# Global proteome of mouse cortical neuron cultures after NMDA-induced chemical long-term depression

Primary cortical neurons from E16.5 mouse embryos were exposed to NMDA to induce chemical long-term depression, a model of activity-dependent synaptic weakening. Untreated sister cultures served as controls, and whole-cell lysates were collected two hours after induction. NMDA receptor activation lets calcium into the neuron, which among other things activates the calcium-dependent protease calpain. The study itself focused on phosphorylation and cleavage of the spine actin-binding protein drebrin.

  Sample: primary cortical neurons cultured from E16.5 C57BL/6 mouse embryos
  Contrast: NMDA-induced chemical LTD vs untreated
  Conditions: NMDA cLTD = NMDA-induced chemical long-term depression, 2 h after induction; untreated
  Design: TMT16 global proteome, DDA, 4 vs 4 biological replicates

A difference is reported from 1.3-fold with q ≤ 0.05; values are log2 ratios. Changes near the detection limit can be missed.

Of 8570 proteins tested, 4 were higher and 210 lower in “NMDA cLTD” than in “untreated”.

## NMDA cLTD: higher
gene_name,protein,log2_ratio,q
Ankrd34c,Ankyrin repeat domain-containing protein 34C,+0.5,0.04
Map3k1,Mitogen-activated protein kinase kinase kinase 1,+0.5,0.04
Rxylt1,Ribitol-5-phosphate xylosyltransferase 1,+0.4,0.05
Pcdhga7,"Protocadherin gamma subfamily A, 7",+0.4,0.04

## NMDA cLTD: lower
gene,description,log2_ratio,q
Mcrip2,MAPK regulated corepressor interacting protein 2,-1.9,0.01
Maml3,Mastermind like transcriptional coactivator 3,-1.5,0.01
Tmem266,Transmembrane protein 266,-1.3,0.01
Mllt11,Protein AF1q,-1.2,0.03
Mn1,Transcriptional activator MN1,-1.1,0.02
Map2,Microtubule-associated protein 2,-1.1,0.02
Hipk2,Homeodomain-interacting protein kinase 2,-1.1,0.03
Gpbp1,Vasculin,-1.1,0.01
Bex2,Protein BEX2,-1.0,0.01
Scnm1,Sodium channel modifier 1,-1.0,0.01
Jmjd1c,Probable JmjC domain-containing histone demethylation protein 2C,-1.0,0.01
Zbtb10,Zinc finger and BTB domain containing 10,-1.0,0.02
Lgmn,Legumain,-1.0,0.01
Smap,Small acidic protein,-1.0,0.03
Pygo1,Pygopus homolog 1,-0.9,0.03
Nufip2,FMR1-interacting protein NUFIP2,-0.9,0.01
Cldn23,Claudin-23,-0.9,0.01
Wdr25,WD repeat-containing protein 25,-0.9,0.03
Usp6nl,USP6 N-terminal-like protein,-0.9,0.01
Plpp7,Inactive phospholipid phosphatase 7,-0.9,0.01
Gprasp3,G protein-coupled receptor associated sorting protein 3,-0.9,0.01
Nacad,NAC-alpha domain-containing protein 1,-0.9,0.01
Sarnp,SAP domain-containing ribonucleoprotein,-0.9,0.03
Pym1,Partner of Y14 and mago,-0.9,0.03
Leng1,Leukocyte receptor cluster member 1 homolog,-0.8,0.01
1700025G04Rik,Uncharacterized protein C1orf21 homolog,-0.8,0.02
Pcnp,PEST proteolytic signal-containing nuclear protein,-0.8,0.01
Q9CWU4,UPF0690 protein C1orf52 homolog,-0.8,0.04
Map9,Microtubule-associated protein 9,-0.8,0.04
Leng8,Leukocyte receptor cluster member 8 homolog,-0.8,0.01
Larp1b,La ribonucleoprotein 1B,-0.8,0.02
Ncoa6,Nuclear receptor coactivator 6,-0.8,0.02
Cabp1,Calcium binding protein 1,-0.8,0.01
Ino80b,INO80 complex subunit B,-0.8,0.01
Npy1r,Neuropeptide Y receptor type 1,-0.8,0.01
Prrc2b,Proline-rich coiled-coil 2B,-0.8,0.01
Pabir1,P2R1A-PPP2R2A-interacting phosphatase regulator 1,-0.8,0.03
Ctsf,Cathepsin F,-0.8,0.02
Epb41l4b,Erythrocyte membrane protein band 4.1 like 4b,-0.8,0.02
Atf7ip,Activating transcription factor 7-interacting protein 1,-0.8,0.03
Mef2d,Myocyte-specific enhancer factor 2D,-0.8,0.03
Tspyl4,Testis-specific Y-encoded-like protein 4,-0.7,0.03
Synpo,Synaptopodin,-0.7,0.01
Mlip,Muscular LMNA-interacting protein,-0.7,0.02
Pqbp1,Polyglutamine-binding protein 1,-0.7,0.04
Q8K039,Uncharacterized protein KIAA1143 homolog,-0.7,0.03
Q3TQI7,Splicing factor C9orf78 homolog,-0.7,0.01
Pacrgl,PACRG-like protein,-0.7,0.01
Larp4b,La-related protein 4B,-0.7,0.01
Tceal9,Transcription elongation factor A protein-like 9,-0.7,0.04
Pom121,Nuclear envelope pore membrane protein POM 121,-0.7,0.02
Q922M7,Ashwin,-0.7,0.02
Atxn1l,Ataxin-1-like,-0.7,0.01
Washc2,WASH complex subunit 2,-0.7,0.02
Habp4,Intracellular hyaluronan-binding protein 4,-0.7,0.02
Crtc2,CREB-regulated transcription coactivator 2,-0.7,0.03
Pja1,E3 ubiquitin-protein ligase Praja-1,-0.7,0.04
Zc3h15,Zinc finger CCCH domain-containing protein 15,-0.7,0.01
Pja2,E3 ubiquitin-protein ligase Praja-2,-0.7,0.04
Cwc15,Spliceosome-associated protein CWC15 homolog,-0.7,0.01
Ess2,Splicing factor ESS-2 homolog,-0.7,0.01
Zcchc9,Zinc finger CCHC domain-containing protein 9,-0.7,0.04
Prcc,Papillary Renal Cell carcinoma (Translocation-associated),-0.7,0.01
Zc3h14,Zinc finger CCCH domain-containing protein 14,-0.6,0.02
Camk2n2,Calcium/calmodulin-dependent protein kinase II inhibitor 2,-0.6,0.04
Atf6,Cyclic AMP-dependent transcription factor ATF-6 alpha,-0.6,0.04
Fam193b,Protein FAM193B,-0.6,0.03
Zfand5,AN1-type zinc finger protein 5,-0.6,0.04
Flywch2,FLYWCH family member 2,-0.6,0.02
Atxn2l,Ataxin-2-like protein,-0.6,0.02
Mef2a,Myocyte-specific enhancer factor 2A,-0.6,0.03
Ints12,Integrator complex subunit 12,-0.6,0.03
Klf5,Krueppel-like factor 5,-0.6,0.04
Wac,WW domain-containing adapter protein with coiled-coil,-0.6,0.03
Pakap,PALM2-AKAP2 fusion protein,-0.6,0.01
Rgs2,Regulator of G-protein signaling 2,-0.6,0.02
Lsm14a,Protein LSM14 homolog A,-0.6,0.03
Ptpn21,Tyrosine-protein phosphatase non-receptor type 21,-0.6,0.03
Lzts3,Leucine zipper putative tumor suppressor 3,-0.6,0.01
Fip1l1,Pre-mRNA 3'-end-processing factor FIP1,-0.6,0.02
Jund,Transcription factor JunD,-0.6,0.01
Atxn2,Ataxin-2,-0.6,0.01
Aff3,AF4/FMR2 family member 3,-0.6,0.03
Gpalpp1,GPALPP motifs-containing protein 1,-0.6,0.03
Tceal1,Transcription elongation factor A protein-like 1,-0.6,0.03
Srfbp1,Serum response factor-binding protein 1,-0.6,0.03
Foxk1,Forkhead box protein K1,-0.6,0.03
Prr3,Proline-rich protein 3,-0.6,0.04
Prrc2c,Protein PRRC2C,-0.6,0.03
Map6d1,MAP6 domain-containing protein 1,-0.6,0.03
Scaf8,SR-related and CTD-associated factor 8,-0.6,0.04
Larp4,La-related protein 4,-0.6,0.02
Dact3,Dapper homolog 3,-0.6,0.03
Tbr1,T-box brain protein 1,-0.5,0.03
Nrip3,Nuclear receptor-interacting protein 3,-0.5,0.01
Shisa9,Protein shisa-9,-0.5,0.01
Lmtk2,Serine/threonine-protein kinase LMTK2,-0.5,0.01
Mypop,"Myb-related transcription factor, partner of profilin",-0.5,0.04
Lmtk3,Serine/threonine-protein kinase LMTK3,-0.5,0.03
Fam222b,Protein FAM222B,-0.5,0.03
Nup153,Nuclear pore complex protein Nup153,-0.5,0.02
Tmem87a,Transmembrane protein 87A,-0.5,0.04
Rlim,E3 ubiquitin-protein ligase RLIM,-0.5,0.04
Ercc6,DNA excision repair protein ERCC-6,-0.5,0.03
Serf2,Small EDRK-rich factor 2,-0.5,0.03
Ppp1r1a,Protein phosphatase 1 regulatory subunit 1A,-0.5,0.03
Ttll11,Tubulin polyglutamylase TTLL11,-0.5,0.04
Ebag9,Receptor-binding cancer antigen expressed on SiSo cells,-0.5,0.02
Tnks1bp1,182 kDa tankyrase-1-binding protein,-0.5,0.05
Scaf11,SR-related CTD-associated factor 11,-0.5,0.03
A830018L16Rik,Uncharacterized protein C8orf34 homolog,-0.5,0.02
Nyap2,Neuronal tyrosine-phosphorylated phosphoinositide-3-kinase adapter 2,-0.5,0.03
Wbp11,WW domain-binding protein 11,-0.5,0.01
Cplx3,Complexin-3,-0.5,0.03
Tnrc6b,Trinucleotide repeat-containing gene 6B protein,-0.5,0.03
Erbin,Erbin,-0.5,0.02
Rbm33,RNA-binding protein 33,-0.5,0.05
Ltv1,Protein LTV1 homolog,-0.5,0.02
Ythdf3,YTH domain-containing family protein 3,-0.5,0.02
Atf2,Cyclic AMP-dependent transcription factor ATF-2,-0.5,0.03
Paip2b,Polyadenylate-binding protein-interacting protein 2B,-0.5,0.04
Mindy2,Ubiquitin carboxyl-terminal hydrolase MINDY-2,-0.5,0.04
Map1a,Microtubule-associated protein 1A,-0.5,0.04
Secisbp2,Selenocysteine insertion sequence-binding protein 2,-0.5,0.04
Q9D937,Uncharacterized protein C11orf98 homolog,-0.5,0.04
Slain1,SLAIN motif-containing protein 1,-0.5,0.03
Xpa,DNA repair protein complementing XP-A cells homolog,-0.5,0.05
Dmtn,Dematin,-0.5,0.04
Gigyf2,GRB10-interacting GYF protein 2,-0.5,0.03
Mrfap1,MORF4 family-associated protein 1,-0.5,0.04
Dda1,DET1- and DDB1-associated protein 1,-0.5,0.04
Zfyve9,Zinc finger FYVE domain-containing protein,-0.5,0.01
Akap1,"A-kinase anchor protein 1, mitochondrial",-0.5,0.01
Znf608,Zinc finger protein 608,-0.5,0.02
Gprasp1,G-protein coupled receptor-associated sorting protein 1,-0.5,0.02
Sec16a,Protein transport protein Sec16A,-0.5,0.03
Zwint,Outer kinetochore KNL1 complex subunit ZWINT,-0.5,0.04
Sox5,Transcription factor SOX-5,-0.5,0.05
Irf2bp2,Interferon regulatory factor 2-binding protein 2,-0.5,0.05
Znf385a,Zinc finger protein 385A,-0.5,0.03
Nhsl2,NHS-like protein 2,-0.5,0.04
Lin54,Protein lin-54 homolog,-0.5,0.04
Cic,Protein capicua homolog,-0.5,0.03
Ccdc174,Coiled-coil domain-containing protein 174,-0.5,0.05
Sft2d3,Vesicle transport protein SFT2C,-0.5,0.04
Svil,Supervillin,-0.5,0.03
Esrra,Steroid hormone receptor ERR1,-0.5,0.04
Znf536,Zinc finger protein 536,-0.5,0.02
Schip1/Iqcj-Schip1,Schwannomin-interacting protein 1,-0.5,0.04
Synrg,Synergin gamma,-0.5,0.04
Ppp1r16b,Protein phosphatase 1 regulatory inhibitor subunit 16B,-0.5,0.03
Fam219b,Protein FAM219B,-0.5,0.03
Mrtfa,Myocardin-related transcription factor A,-0.5,0.03
Cdkl5,Cyclin-dependent kinase-like 5,-0.5,0.01
Eloa,Elongin-A,-0.5,0.03
Pcnx1,Pecanex-like protein 1,-0.5,0.03
Peg3,Paternally-expressed gene 3 protein,-0.5,0.03
Pum2,Pumilio homolog 2,-0.5,0.03
Irs1,Insulin receptor substrate 1,-0.5,0.02
Prrc2a,Protein PRRC2A,-0.5,0.04
Ss18l1,Calcium-responsive transactivator,-0.5,0.04
Cby1,Protein chibby homolog 1,-0.4,0.04
Ddx19b,RNA helicase,-0.4,0.03
Zc3h11a,Zinc finger CCCH domain-containing protein 11A,-0.4,0.02
Spry1,Protein sprouty homolog 1,-0.4,0.04
Syap1,Synapse-associated protein 1,-0.4,0.03
Bcl9l,B-cell CLL/lymphoma 9-like protein,-0.4,0.04
Grin2a,"Glutamate receptor ionotropic, NMDA 2A",-0.4,0.02
Prr12,Proline-rich protein 12,-0.4,0.03
Lsm14b,LSM family member 14B,-0.4,0.04
Dcp2,m7GpppN-mRNA hydrolase,-0.4,0.02
Phax,Phosphorylated adapter RNA export protein,-0.4,0.03
2310022A10Rik,Uncharacterized protein C19orf47 homolog,-0.4,0.04
Ash1l,Histone-lysine N-methyltransferase ASH1L,-0.4,0.04
Bag4,BAG family molecular chaperone regulator 4,-0.4,0.02
Srrm2,Serine/arginine repetitive matrix protein 2,-0.4,0.04
Sart1,U4/U6.U5 tri-snRNP-associated protein 1,-0.4,0.01
Brwd1,Bromodomain and WD repeat-containing protein 1,-0.4,0.04
Ccdc74a,Coiled-coil domain containing 74A,-0.4,0.05
Otud4,OTU domain-containing protein 4,-0.4,0.04
Ankrd40,Ankyrin repeat domain-containing protein 40,-0.4,0.03
Iftap,Intraflagellar transport-associated protein,-0.4,0.04
Sox6,Transcription factor SOX-6,-0.4,0.03
Washc1,WASH complex subunit 1,-0.4,0.02
Tro,Melanoma-associated antigen D1,-0.4,0.02
Nfrkb,Nuclear factor related to kappa-B-binding protein,-0.4,0.03
Ppp1r1c,Protein phosphatase 1 regulatory subunit 1C,-0.4,0.03
Cttn,Src substrate cortactin,-0.4,0.05
Zmat3,Zinc finger matrin-type protein 3,-0.4,0.05
Znf830,Zinc finger protein 830,-0.4,0.03
Pex19,Peroxisomal biogenesis factor 19,-0.4,0.03
Tceal8,Transcription elongation factor A protein-like 8,-0.4,0.04
Lmo7,LIM domain only 7,-0.4,0.05
Marchf7,E3 ubiquitin-protein ligase MARCHF7,-0.4,0.04
Qrich1,Transcriptional regulator QRICH1,-0.4,0.04
Ercc1,DNA excision repair protein ERCC-1,-0.4,0.05
Golga2,Golgin subfamily A member 2,-0.4,0.03
Gatad2a,Transcriptional repressor p66 alpha,-0.4,0.04
Znf318,Zinc finger protein 318,-0.4,0.04
Phf23,PHD finger protein 23,-0.4,0.03
Tsr2,Pre-rRNA-processing protein TSR2 homolog,-0.4,0.03
Maged1,Melanoma-associated antigen D1,-0.4,0.04
Poldip3,Polymerase delta-interacting protein 3,-0.4,0.03
Fbh1,F-box DNA helicase 1,-0.4,0.03
Ranbp3,Ran-binding protein 3,-0.4,0.03
Rbm10,RNA-binding protein 10,-0.4,0.03
Tnrc6a,Trinucleotide repeat-containing gene 6A protein,-0.4,0.04
Pcm1,Pericentriolar material 1 protein,-0.4,0.03
Ftsj1,tRNA (cytidine(32)/guanosine(34)-2'-O)-methyltransferase,-0.4,0.04
Nol8,Nucleolar protein 8,-0.4,0.04

Far more proteins fall than rise. Those lower include MAP2, a classic calpain substrate, and several small, largely disordered regulators such as MCRIP2, BEX2 and the PEST-domain protein PCNP, which is consistent with calcium-triggered proteolysis. Because this is a bottom-up measurement, cleavage alone would not lower a protein's level, since peptides from both fragments are still counted. A fall therefore points to degradation of the protein or its fragments.